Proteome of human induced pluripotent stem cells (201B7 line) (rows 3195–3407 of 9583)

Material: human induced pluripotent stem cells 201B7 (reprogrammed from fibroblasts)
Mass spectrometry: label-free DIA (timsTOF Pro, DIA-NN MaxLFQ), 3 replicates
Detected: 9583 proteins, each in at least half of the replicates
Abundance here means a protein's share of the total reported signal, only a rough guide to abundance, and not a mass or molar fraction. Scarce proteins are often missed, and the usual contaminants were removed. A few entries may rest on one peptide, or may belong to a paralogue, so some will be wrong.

{"Gene": "DUS2", "Protein": "tRNA-dihydrouridine(20) synthase [NAD(P)+]-like", "Abundance (ppm)": 55, "Detected in": "3/3"}
{"Gene": "SRSF2", "Protein": "Serine/arginine-rich splicing factor 2", "Abundance (ppm)": 55, "Detected in": "3/3"}
{"Gene": "DDX31", "Protein": "ATP-dependent DNA helicase DDX31", "Abundance (ppm)": 55, "Detected in": "3/3"}
{"Gene": "CWF19L1", "Protein": "CWF19-like protein 1", "Abundance (ppm)": 55, "Detected in": "3/3"}
{"Gene": "EDC3", "Protein": "Enhancer of mRNA-decapping protein 3", "Abundance (ppm)": 55, "Detected in": "3/3"}
{"Gene": "STXBP3", "Protein": "Syntaxin-binding protein 3", "Abundance (ppm)": 55, "Detected in": "3/3"}
{"Gene": "SMYD5", "Protein": "Protein-lysine N-trimethyltransferase SMYD5", "Abundance (ppm)": 55, "Detected in": "3/3"}
{"Gene": "M6PR", "Protein": "Cation-dependent mannose-6-phosphate receptor", "Abundance (ppm)": 55, "Detected in": "3/3"}
{"Gene": "BIRC6", "Protein": "Dual E2 ubiquitin-conjugating enzyme/E3 ubiquitin-protein ligase BIRC6", "Abundance (ppm)": 55, "Detected in": "3/3"}
{"Gene": "COL1A1", "Protein": "Collagen alpha-1(I) chain", "Abundance (ppm)": 55, "Detected in": "3/3"}
{"Gene": "NAGLU", "Protein": "Alpha-N-acetylglucosaminidase", "Abundance (ppm)": 55, "Detected in": "3/3"}
{"Gene": "GSK3A", "Protein": "Glycogen synthase kinase-3 alpha", "Abundance (ppm)": 55, "Detected in": "3/3"}
{"Gene": "VMP1", "Protein": "Vacuole membrane protein 1", "Abundance (ppm)": 55, "Detected in": "3/3"}
{"Gene": "DICER1", "Protein": "Endoribonuclease Dicer", "Abundance (ppm)": 55, "Detected in": "3/3"}
{"Gene": "ANXA4", "Protein": "Annexin A4", "Abundance (ppm)": 55, "Detected in": "3/3"}
{"Gene": "TUT4", "Protein": "Terminal uridylyltransferase 4", "Abundance (ppm)": 55, "Detected in": "3/3"}
{"Gene": "TPD52L2", "Protein": "Tumor protein D54", "Abundance (ppm)": 55, "Detected in": "3/3"}
{"Gene": "KDM2A", "Protein": "Lysine-specific demethylase 2A", "Abundance (ppm)": 55, "Detected in": "3/3"}
{"Gene": "PITRM1", "Protein": "Presequence protease, mitochondrial", "Abundance (ppm)": 55, "Detected in": "3/3"}
{"Gene": "ASB3", "Protein": "Ankyrin repeat and SOCS box protein 3", "Abundance (ppm)": 55, "Detected in": "3/3"}
{"Gene": "AHCYL2", "Protein": "Adenosylhomocysteinase 3", "Abundance (ppm)": 55, "Detected in": "3/3"}
{"Gene": "MID1IP1", "Protein": "Mid1-interacting protein 1", "Abundance (ppm)": 54, "Detected in": "3/3"}
{"Gene": "FRAS1", "Protein": "Extracellular matrix organizing protein FRAS1", "Abundance (ppm)": 54, "Detected in": "3/3"}
{"Gene": "KIF15", "Protein": "Kinesin-like protein KIF15", "Abundance (ppm)": 54, "Detected in": "3/3"}
{"Gene": "FBXO30", "Protein": "F-box only protein 30", "Abundance (ppm)": 54, "Detected in": "3/3"}
{"Gene": "LRRC41", "Protein": "Leucine-rich repeat-containing protein 41", "Abundance (ppm)": 54, "Detected in": "3/3"}
{"Gene": "FLAD1", "Protein": "FAD synthase", "Abundance (ppm)": 54, "Detected in": "3/3"}
{"Gene": "SNAP29", "Protein": "Synaptosomal-associated protein 29", "Abundance (ppm)": 54, "Detected in": "3/3"}
{"Gene": "DDX49", "Protein": "Probable ATP-dependent RNA helicase DDX49", "Abundance (ppm)": 54, "Detected in": "3/3"}
{"Gene": "MRPL34", "Protein": "Large ribosomal subunit protein bL34m", "Abundance (ppm)": 54, "Detected in": "3/3"}
{"Gene": "PCID2", "Protein": "PCI domain-containing protein 2", "Abundance (ppm)": 54, "Detected in": "3/3"}
{"Gene": "CAMK2D", "Protein": "Calcium/calmodulin-dependent protein kinase type II subunit delta", "Abundance (ppm)": 54, "Detected in": "3/3"}
{"Gene": "FASTKD5", "Protein": "FAST kinase domain-containing protein 5, mitochondrial", "Abundance (ppm)": 54, "Detected in": "3/3"}
{"Gene": "TTI2", "Protein": "TELO2-interacting protein 2", "Abundance (ppm)": 54, "Detected in": "3/3"}
{"Gene": "TAMM41", "Protein": "Phosphatidate cytidylyltransferase, mitochondrial", "Abundance (ppm)": 54, "Detected in": "3/3"}
{"Gene": "CD2BP2", "Protein": "CD2 antigen cytoplasmic tail-binding protein 2", "Abundance (ppm)": 54, "Detected in": "3/3"}
{"Gene": "CREB1", "Protein": "Cyclic AMP-responsive element-binding protein 1", "Abundance (ppm)": 54, "Detected in": "3/3"}
{"Gene": "TRUB1", "Protein": "Pseudouridylate synthase TRUB1", "Abundance (ppm)": 54, "Detected in": "3/3"}
{"Gene": "GRB10", "Protein": "Growth factor receptor-bound protein 10", "Abundance (ppm)": 54, "Detected in": "3/3"}
{"Gene": "PJA1", "Protein": "E3 ubiquitin-protein ligase Praja-1", "Abundance (ppm)": 54, "Detected in": "3/3"}
{"Gene": "PTGIS", "Protein": "Prostacyclin synthase", "Abundance (ppm)": 54, "Detected in": "3/3"}
{"Gene": "HAUS4", "Protein": "HAUS augmin-like complex subunit 4", "Abundance (ppm)": 54, "Detected in": "3/3"}
{"Gene": "ELP2", "Protein": "Elongator complex protein 2", "Abundance (ppm)": 54, "Detected in": "3/3"}
{"Gene": "TBC1D17", "Protein": "TBC1 domain family member 17", "Abundance (ppm)": 54, "Detected in": "3/3"}
{"Gene": "UBAP2L", "Protein": "Ubiquitin-associated protein 2-like", "Abundance (ppm)": 54, "Detected in": "3/3"}
{"Gene": "SAP30BP", "Protein": "SAP30-binding protein", "Abundance (ppm)": 54, "Detected in": "3/3"}
{"Gene": "FAHD1", "Protein": "Oxaloacetate tautomerase FAHD1, mitochondrial", "Abundance (ppm)": 54, "Detected in": "3/3"}
{"Gene": "KNSTRN", "Protein": "Small kinetochore-associated protein", "Abundance (ppm)": 54, "Detected in": "3/3"}
{"Gene": "DHRS7", "Protein": "Dehydrogenase/reductase SDR family member 7", "Abundance (ppm)": 54, "Detected in": "3/3"}
{"Gene": "CENPF", "Protein": "Centromere protein F", "Abundance (ppm)": 54, "Detected in": "3/3"}
{"Gene": "GPC3", "Protein": "Glypican-3", "Abundance (ppm)": 54, "Detected in": "3/3"}
{"Gene": "NUDT9", "Protein": "ADP-ribose pyrophosphatase, mitochondrial", "Abundance (ppm)": 54, "Detected in": "3/3"}
{"Gene": "TAF12", "Protein": "Transcription initiation factor TFIID subunit 12", "Abundance (ppm)": 54, "Detected in": "3/3"}
{"Gene": "CCDC43", "Protein": "Coiled-coil domain-containing protein 43", "Abundance (ppm)": 54, "Detected in": "3/3"}
{"Gene": "CHMP7", "Protein": "Charged multivesicular body protein 7", "Abundance (ppm)": 54, "Detected in": "3/3"}
{"Gene": "SCARB2", "Protein": "Lysosome membrane protein 2", "Abundance (ppm)": 54, "Detected in": "3/3"}
{"Gene": "FBXO7", "Protein": "F-box only protein 7", "Abundance (ppm)": 54, "Detected in": "3/3"}
{"Gene": "PIP4K2A", "Protein": "Phosphatidylinositol 5-phosphate 4-kinase type-2 alpha", "Abundance (ppm)": 54, "Detected in": "3/3"}
{"Gene": "PRPF39", "Protein": "Pre-mRNA-processing factor 39", "Abundance (ppm)": 54, "Detected in": "3/3"}
{"Gene": "PMVK", "Protein": "Phosphomevalonate kinase", "Abundance (ppm)": 54, "Detected in": "3/3"}
{"Gene": "DCTN3", "Protein": "Dynactin subunit 3", "Abundance (ppm)": 54, "Detected in": "3/3"}
{"Gene": "MRPS35", "Protein": "Small ribosomal subunit protein mS35", "Abundance (ppm)": 54, "Detected in": "3/3"}
{"Gene": "UTRN", "Protein": "Utrophin", "Abundance (ppm)": 54, "Detected in": "3/3"}
{"Gene": "SRPK2", "Protein": "SRSF protein kinase 2", "Abundance (ppm)": 54, "Detected in": "3/3"}
{"Gene": "UNC119B", "Protein": "Protein unc-119 homolog B", "Abundance (ppm)": 54, "Detected in": "3/3"}
{"Gene": "PCBP2", "Protein": "Poly(rC)-binding protein 2", "Abundance (ppm)": 54, "Detected in": "3/3"}
{"Gene": "ATXN3", "Protein": "Ataxin-3", "Abundance (ppm)": 54, "Detected in": "3/3"}
{"Gene": "CTSZ", "Protein": "Cathepsin Z", "Abundance (ppm)": 54, "Detected in": "3/3"}
{"Gene": "SENP3", "Protein": "Sentrin-specific protease 3", "Abundance (ppm)": 54, "Detected in": "3/3"}
{"Gene": "RPE", "Protein": "Ribulose-phosphate 3-epimerase", "Abundance (ppm)": 54, "Detected in": "3/3"}
{"Gene": "NDUFAF4", "Protein": "NADH dehydrogenase [ubiquinone] 1 alpha subcomplex assembly factor 4", "Abundance (ppm)": 54, "Detected in": "3/3"}
{"Gene": "PDXP", "Protein": "Chronophin", "Abundance (ppm)": 54, "Detected in": "3/3"}
{"Gene": "ARFGEF1", "Protein": "Brefeldin A-inhibited guanine nucleotide-exchange protein 1", "Abundance (ppm)": 53, "Detected in": "3/3"}
{"Gene": "MTMR1", "Protein": "Phosphatidylinositol-3-phosphate phosphatase MTMR1", "Abundance (ppm)": 53, "Detected in": "3/3"}
{"Gene": "LYPLAL1", "Protein": "Lysophospholipase-like protein 1", "Abundance (ppm)": 53, "Detected in": "3/3"}
{"Gene": "SEC62", "Protein": "Translocation protein SEC62", "Abundance (ppm)": 53, "Detected in": "3/3"}
{"Gene": "SLC35A4", "Protein": "SLC35A4 upstream open reading frame protein", "Abundance (ppm)": 53, "Detected in": "3/3"}
{"Gene": "GAK", "Protein": "Cyclin-G-associated kinase", "Abundance (ppm)": 53, "Detected in": "3/3"}
{"Gene": "MLF2", "Protein": "Myeloid leukemia factor 2", "Abundance (ppm)": 53, "Detected in": "3/3"}
{"Gene": "OTUD6B", "Protein": "Deubiquitinase OTUD6B", "Abundance (ppm)": 53, "Detected in": "3/3"}
{"Gene": "WDR74", "Protein": "WD repeat-containing protein 74", "Abundance (ppm)": 53, "Detected in": "3/3"}
{"Gene": "CBLL1", "Protein": "E3 ubiquitin-protein ligase Hakai", "Abundance (ppm)": 53, "Detected in": "3/3"}
{"Gene": "ABI2", "Protein": "Abl interactor 2", "Abundance (ppm)": 53, "Detected in": "3/3"}
{"Gene": "OSBPL9", "Protein": "Oxysterol-binding protein-related protein 9", "Abundance (ppm)": 53, "Detected in": "3/3"}
{"Gene": "PHF1", "Protein": "PHD finger protein 1", "Abundance (ppm)": 53, "Detected in": "3/3"}
{"Gene": "SETDB1", "Protein": "Histone-lysine N-methyltransferase SETDB1", "Abundance (ppm)": 53, "Detected in": "3/3"}
{"Gene": "MTR", "Protein": "Methionine synthase", "Abundance (ppm)": 53, "Detected in": "3/3"}
{"Gene": "AP1G2", "Protein": "AP-1 complex subunit gamma-like 2", "Abundance (ppm)": 53, "Detected in": "3/3"}
{"Gene": "PPP1R14B", "Protein": "Protein phosphatase 1 regulatory subunit 14B", "Abundance (ppm)": 53, "Detected in": "3/3"}
{"Gene": "ZC3H11A", "Protein": "Zinc finger CCCH domain-containing protein 11A", "Abundance (ppm)": 53, "Detected in": "3/3"}
{"Gene": "ZNG1B", "Protein": "Zinc-regulated GTPase metalloprotein activator 1B", "Abundance (ppm)": 53, "Detected in": "3/3"}
{"Gene": "CISD1", "Protein": "CDGSH iron-sulfur domain-containing protein 1", "Abundance (ppm)": 53, "Detected in": "3/3"}
{"Gene": "ARID3A", "Protein": "AT-rich interactive domain-containing protein 3A", "Abundance (ppm)": 53, "Detected in": "3/3"}
{"Gene": "SELENON", "Protein": "Selenoprotein N", "Abundance (ppm)": 53, "Detected in": "3/3"}
{"Gene": "AGO1", "Protein": "Protein argonaute-1", "Abundance (ppm)": 53, "Detected in": "3/3"}
{"Gene": "SDF2L1", "Protein": "Stromal cell-derived factor 2-like protein 1", "Abundance (ppm)": 53, "Detected in": "3/3"}
{"Gene": "UTP25", "Protein": "U3 small nucleolar RNA-associated protein 25 homolog", "Abundance (ppm)": 53, "Detected in": "3/3"}
{"Gene": "ASAH1", "Protein": "Acid ceramidase", "Abundance (ppm)": 53, "Detected in": "3/3"}
{"Gene": "EP300", "Protein": "Histone acetyltransferase p300", "Abundance (ppm)": 53, "Detected in": "3/3"}
{"Gene": "PRKAG1", "Protein": "5'-AMP-activated protein kinase subunit gamma-1", "Abundance (ppm)": 53, "Detected in": "3/3"}
{"Gene": "ACYP1", "Protein": "Acylphosphatase-1", "Abundance (ppm)": 53, "Detected in": "3/3"}
{"Gene": "MRPL35", "Protein": "Large ribosomal subunit protein bL35m", "Abundance (ppm)": 53, "Detected in": "3/3"}
{"Gene": "UBAC2", "Protein": "Ubiquitin-associated domain-containing protein 2", "Abundance (ppm)": 53, "Detected in": "3/3"}
{"Gene": "CDS2", "Protein": "Phosphatidate cytidylyltransferase 2", "Abundance (ppm)": 53, "Detected in": "3/3"}
{"Gene": "OARD1", "Protein": "ADP-ribose glycohydrolase OARD1", "Abundance (ppm)": 53, "Detected in": "3/3"}
{"Gene": "HMG20A", "Protein": "High mobility group protein 20A", "Abundance (ppm)": 52, "Detected in": "3/3"}
{"Gene": "CLPTM1L", "Protein": "Lipid scramblase CLPTM1L", "Abundance (ppm)": 52, "Detected in": "3/3"}
{"Gene": "THG1L", "Protein": "Probable tRNA(His) guanylyltransferase", "Abundance (ppm)": 52, "Detected in": "3/3"}
{"Gene": "EARS2", "Protein": "Nondiscriminating glutamyl-tRNA synthetase EARS2, mitochondrial", "Abundance (ppm)": 52, "Detected in": "3/3"}
{"Gene": "BUD13", "Protein": "BUD13 homolog", "Abundance (ppm)": 52, "Detected in": "3/3"}
{"Gene": "PTPRZ1", "Protein": "Receptor-type tyrosine-protein phosphatase zeta", "Abundance (ppm)": 52, "Detected in": "3/3"}
{"Gene": "MICAL1", "Protein": "[F-actin]-monooxygenase MICAL1", "Abundance (ppm)": 52, "Detected in": "3/3"}
{"Gene": "NUDT15", "Protein": "Nucleotide triphosphate diphosphatase NUDT15", "Abundance (ppm)": 52, "Detected in": "3/3"}
{"Gene": "EXOC1", "Protein": "Exocyst complex component 1", "Abundance (ppm)": 52, "Detected in": "3/3"}
{"Gene": "IFITM3", "Protein": "Interferon-induced transmembrane protein 3", "Abundance (ppm)": 52, "Detected in": "3/3"}
{"Gene": "ERLIN1", "Protein": "Erlin-1", "Abundance (ppm)": 52, "Detected in": "3/3"}
{"Gene": "ELOA", "Protein": "Elongin-A", "Abundance (ppm)": 52, "Detected in": "3/3"}
{"Gene": "DHX40", "Protein": "Probable ATP-dependent RNA helicase DHX40", "Abundance (ppm)": 52, "Detected in": "3/3"}
{"Gene": "TRAFD1", "Protein": "TRAF-type zinc finger domain-containing protein 1", "Abundance (ppm)": 52, "Detected in": "3/3"}
{"Gene": "PRRC2B", "Protein": "Protein PRRC2B", "Abundance (ppm)": 52, "Detected in": "3/3"}
{"Gene": "INTS1", "Protein": "Integrator complex subunit 1", "Abundance (ppm)": 52, "Detected in": "3/3"}
{"Gene": "EIF4EBP1", "Protein": "Eukaryotic translation initiation factor 4E-binding protein 1", "Abundance (ppm)": 52, "Detected in": "3/3"}
{"Gene": "SCIN", "Protein": "Scinderin", "Abundance (ppm)": 52, "Detected in": "3/3"}
{"Gene": "RCE1", "Protein": "CAAX prenyl protease 2", "Abundance (ppm)": 52, "Detected in": "3/3"}
{"Gene": "SLK", "Protein": "STE20-like serine/threonine-protein kinase", "Abundance (ppm)": 52, "Detected in": "3/3"}
{"Gene": "ELP5", "Protein": "Elongator complex protein 5", "Abundance (ppm)": 52, "Detected in": "3/3"}
{"Gene": "FAR1", "Protein": "Fatty acyl-CoA reductase 1", "Abundance (ppm)": 52, "Detected in": "3/3"}
{"Gene": "GSTM2", "Protein": "Glutathione S-transferase Mu 2", "Abundance (ppm)": 52, "Detected in": "3/3"}
{"Gene": "PALD1", "Protein": "Paladin", "Abundance (ppm)": 52, "Detected in": "3/3"}
{"Gene": "SIM1", "Protein": "Single-minded homolog 1", "Abundance (ppm)": 52, "Detected in": "3/3"}
{"Gene": "ZNF30", "Protein": "Zinc finger protein 30", "Abundance (ppm)": 52, "Detected in": "3/3"}
{"Gene": "POLR3E", "Protein": "DNA-directed RNA polymerase III subunit RPC5", "Abundance (ppm)": 52, "Detected in": "3/3"}
{"Gene": "STAMBP", "Protein": "STAM-binding protein", "Abundance (ppm)": 52, "Detected in": "3/3"}
{"Gene": "EIF2B2", "Protein": "Translation initiation factor eIF2B subunit beta", "Abundance (ppm)": 52, "Detected in": "3/3"}
{"Gene": "MEN1", "Protein": "Menin", "Abundance (ppm)": 52, "Detected in": "3/3"}
{"Gene": "AFDN", "Protein": "Afadin", "Abundance (ppm)": 52, "Detected in": "2/3"}
{"Gene": "USP47", "Protein": "Ubiquitin carboxyl-terminal hydrolase 47", "Abundance (ppm)": 52, "Detected in": "3/3"}
{"Gene": "ACBD7", "Protein": "Acyl-CoA-binding domain-containing protein 7", "Abundance (ppm)": 51, "Detected in": "3/3"}
{"Gene": "TTC9C", "Protein": "Tetratricopeptide repeat protein 9C", "Abundance (ppm)": 51, "Detected in": "3/3"}
{"Gene": "MED15", "Protein": "Mediator of RNA polymerase II transcription subunit 15", "Abundance (ppm)": 51, "Detected in": "3/3"}
{"Gene": "POLE3", "Protein": "DNA polymerase epsilon subunit 3", "Abundance (ppm)": 51, "Detected in": "3/3"}
{"Gene": "PTPN13", "Protein": "Tyrosine-protein phosphatase non-receptor type 13", "Abundance (ppm)": 51, "Detected in": "3/3"}
{"Gene": "KRAS", "Protein": "GTPase KRas", "Abundance (ppm)": 51, "Detected in": "3/3"}
{"Gene": "GBF1", "Protein": "Golgi-specific brefeldin A-resistance guanine nucleotide exchange factor 1", "Abundance (ppm)": 51, "Detected in": "3/3"}
{"Gene": "DPH6", "Protein": "Diphthine--ammonia ligase", "Abundance (ppm)": 51, "Detected in": "3/3"}
{"Gene": "ZNF330", "Protein": "Zinc finger protein 330", "Abundance (ppm)": 51, "Detected in": "3/3"}
{"Gene": "ARL8A", "Protein": "ADP-ribosylation factor-like protein 8A", "Abundance (ppm)": 51, "Detected in": "3/3"}
{"Gene": "MRPS15", "Protein": "Small ribosomal subunit protein uS15m", "Abundance (ppm)": 51, "Detected in": "3/3"}
{"Gene": "GNPAT", "Protein": "Dihydroxyacetone phosphate acyltransferase", "Abundance (ppm)": 51, "Detected in": "3/3"}
{"Gene": "ME1", "Protein": "NADP-dependent malic enzyme", "Abundance (ppm)": 51, "Detected in": "3/3"}
{"Gene": "TGS1", "Protein": "Trimethylguanosine synthase", "Abundance (ppm)": 51, "Detected in": "3/3"}
{"Gene": "DLG3", "Protein": "Disks large homolog 3", "Abundance (ppm)": 51, "Detected in": "3/3"}
{"Gene": "NGLY1", "Protein": "Peptide-N(4)-(N-acetyl-beta-glucosaminyl)asparagine amidase", "Abundance (ppm)": 51, "Detected in": "3/3"}
{"Gene": "H1-6", "Protein": "Histone H1t", "Abundance (ppm)": 51, "Detected in": "3/3"}
{"Gene": "CHRAC1", "Protein": "Chromatin accessibility complex protein 1", "Abundance (ppm)": 51, "Detected in": "3/3"}
{"Gene": "RAB23", "Protein": "Ras-related protein Rab-23", "Abundance (ppm)": 51, "Detected in": "3/3"}
{"Gene": "CDCA2", "Protein": "Cell division cycle-associated protein 2", "Abundance (ppm)": 51, "Detected in": "3/3"}
{"Gene": "INPP5F", "Protein": "Phosphatidylinositide phosphatase SAC2", "Abundance (ppm)": 51, "Detected in": "3/3"}
{"Gene": "TRPT1", "Protein": "tRNA 2'-phosphotransferase 1", "Abundance (ppm)": 51, "Detected in": "3/3"}
{"Gene": "DESI2", "Protein": "Deubiquitinase DESI2", "Abundance (ppm)": 51, "Detected in": "3/3"}
{"Gene": "RXYLT1", "Protein": "Ribitol-5-phosphate xylosyltransferase 1", "Abundance (ppm)": 51, "Detected in": "2/3"}
{"Gene": "GIPC1", "Protein": "PDZ domain-containing protein GIPC1", "Abundance (ppm)": 51, "Detected in": "3/3"}
{"Gene": "CD74", "Protein": "HLA class II histocompatibility antigen gamma chain", "Abundance (ppm)": 51, "Detected in": "3/3"}
{"Gene": "TFB2M", "Protein": "Dimethyladenosine transferase 2, mitochondrial", "Abundance (ppm)": 51, "Detected in": "3/3"}
{"Gene": "TCHH", "Protein": "Trichohyalin", "Abundance (ppm)": 51, "Detected in": "3/3"}
{"Gene": "AGRN", "Protein": "Agrin", "Abundance (ppm)": 51, "Detected in": "3/3"}
{"Gene": "LAMTOR2", "Protein": "Ragulator complex protein LAMTOR2", "Abundance (ppm)": 51, "Detected in": "3/3"}
{"Gene": "REXO2", "Protein": "Oligoribonuclease, mitochondrial", "Abundance (ppm)": 51, "Detected in": "3/3"}
{"Gene": "RACGAP1", "Protein": "Rac GTPase-activating protein 1", "Abundance (ppm)": 51, "Detected in": "3/3"}
{"Gene": "MEAK7", "Protein": "MTOR-associated protein MEAK7", "Abundance (ppm)": 51, "Detected in": "3/3"}
{"Gene": "CMIP", "Protein": "C-Maf-inducing protein", "Abundance (ppm)": 51, "Detected in": "3/3"}
{"Gene": "HSBP1", "Protein": "Heat shock factor-binding protein 1", "Abundance (ppm)": 51, "Detected in": "3/3"}
{"Gene": "YTHDC2", "Protein": "3'-5' RNA helicase YTHDC2", "Abundance (ppm)": 51, "Detected in": "3/3"}
{"Gene": "MRPL2", "Protein": "Large ribosomal subunit protein uL2m", "Abundance (ppm)": 51, "Detected in": "3/3"}
{"Gene": "INPPL1", "Protein": "Phosphatidylinositol 3,4,5-trisphosphate 5-phosphatase 2", "Abundance (ppm)": 51, "Detected in": "3/3"}
{"Gene": "KDM2B", "Protein": "Lysine-specific demethylase 2B", "Abundance (ppm)": 51, "Detected in": "3/3"}
{"Gene": "CSNK1A1", "Protein": "Casein kinase I isoform alpha", "Abundance (ppm)": 51, "Detected in": "3/3"}
{"Gene": "SUMF2", "Protein": "Inactive C-alpha-formylglycine-generating enzyme 2", "Abundance (ppm)": 51, "Detected in": "3/3"}
{"Gene": "NNT", "Protein": "NAD(P) transhydrogenase, mitochondrial", "Abundance (ppm)": 51, "Detected in": "3/3"}
{"Gene": "HMGB1P1", "Protein": "High mobility group protein B1-like 1", "Abundance (ppm)": 51, "Detected in": "3/3"}
{"Gene": "TATDN1", "Protein": "Deoxyribonuclease TATDN1", "Abundance (ppm)": 51, "Detected in": "3/3"}
{"Gene": "ALG5", "Protein": "Dolichyl-phosphate beta-glucosyltransferase", "Abundance (ppm)": 51, "Detected in": "3/3"}
{"Gene": "DHX34", "Protein": "Probable ATP-dependent RNA helicase DHX34", "Abundance (ppm)": 51, "Detected in": "3/3"}
{"Gene": "ACSS3", "Protein": "Acyl-CoA synthetase short-chain family member 3, mitochondrial", "Abundance (ppm)": 51, "Detected in": "3/3"}
{"Gene": "MYH11", "Protein": "Myosin-11", "Abundance (ppm)": 51, "Detected in": "3/3"}
{"Gene": "KRTCAP2", "Protein": "Dolichyl-diphosphooligosaccharide--protein glycosyltransferase subunit KCP2", "Abundance (ppm)": 51, "Detected in": "3/3"}
{"Gene": "AURKAIP1", "Protein": "Small ribosomal subunit protein mS38", "Abundance (ppm)": 51, "Detected in": "3/3"}
{"Gene": "NDUFS4", "Protein": "NADH dehydrogenase [ubiquinone] iron-sulfur protein 4, mitochondrial", "Abundance (ppm)": 51, "Detected in": "3/3"}
{"Gene": "PPCS", "Protein": "Phosphopantothenate--cysteine ligase", "Abundance (ppm)": 51, "Detected in": "3/3"}
{"Gene": "MAD2L2", "Protein": "Mitotic spindle assembly checkpoint protein MAD2B", "Abundance (ppm)": 51, "Detected in": "3/3"}
{"Gene": "MRPL1", "Protein": "Large ribosomal subunit protein uL1m", "Abundance (ppm)": 51, "Detected in": "3/3"}
{"Gene": "MPZL1", "Protein": "Myelin protein zero-like protein 1", "Abundance (ppm)": 51, "Detected in": "3/3"}
{"Gene": "SCAMP2", "Protein": "Secretory carrier-associated membrane protein 2", "Abundance (ppm)": 51, "Detected in": "3/3"}
{"Gene": "CSNK1D", "Protein": "Casein kinase I isoform delta", "Abundance (ppm)": 51, "Detected in": "3/3"}
{"Gene": "HLA-H", "Protein": "Putative HLA class I histocompatibility antigen, alpha chain H", "Abundance (ppm)": 51, "Detected in": "3/3"}
{"Gene": "PGM2L1", "Protein": "Glucose 1,6-bisphosphate synthase", "Abundance (ppm)": 51, "Detected in": "3/3"}
{"Gene": "THOC5", "Protein": "THO complex subunit 5", "Abundance (ppm)": 50, "Detected in": "3/3"}
{"Gene": "TRPM7", "Protein": "Transient receptor potential cation channel subfamily M member 7", "Abundance (ppm)": 50, "Detected in": "3/3"}
{"Gene": "RPL37", "Protein": "Large ribosomal subunit protein eL37", "Abundance (ppm)": 50, "Detected in": "3/3"}
{"Gene": "ADNP2", "Protein": "Activity-dependent neuroprotector homeobox protein 2", "Abundance (ppm)": 50, "Detected in": "3/3"}
{"Gene": "NEMF", "Protein": "Ribosome quality control complex subunit NEMF", "Abundance (ppm)": 50, "Detected in": "3/3"}
{"Gene": "CRIPTO", "Protein": "Protein Cripto", "Abundance (ppm)": 50, "Detected in": "3/3"}
{"Gene": "RELCH", "Protein": "RAB11-binding protein RELCH", "Abundance (ppm)": 50, "Detected in": "3/3"}
{"Gene": "RPF1", "Protein": "Ribosome production factor 1", "Abundance (ppm)": 50, "Detected in": "3/3"}
{"Gene": "SLC12A7", "Protein": "Solute carrier family 12 member 7", "Abundance (ppm)": 50, "Detected in": "3/3"}
{"Gene": "SCML2", "Protein": "Sex comb on midleg-like protein 2", "Abundance (ppm)": 50, "Detected in": "3/3"}
{"Gene": "PPP1R11", "Protein": "E3 ubiquitin-protein ligase PPP1R11", "Abundance (ppm)": 50, "Detected in": "3/3"}
{"Gene": "MED10", "Protein": "Mediator of RNA polymerase II transcription subunit 10", "Abundance (ppm)": 50, "Detected in": "3/3"}
{"Gene": "GATC", "Protein": "Glutamyl-tRNA(Gln) amidotransferase subunit C, mitochondrial", "Abundance (ppm)": 50, "Detected in": "3/3"}
{"Gene": "PIGU", "Protein": "GPI-anchor transamidase component PIGU", "Abundance (ppm)": 50, "Detected in": "3/3"}
{"Gene": "ORC6", "Protein": "Origin recognition complex subunit 6", "Abundance (ppm)": 50, "Detected in": "3/3"}
{"Gene": "EXT2", "Protein": "Exostosin-2", "Abundance (ppm)": 50, "Detected in": "3/3"}
{"Gene": "MTARC1", "Protein": "Mitochondrial amidoxime-reducing component 1", "Abundance (ppm)": 50, "Detected in": "3/3"}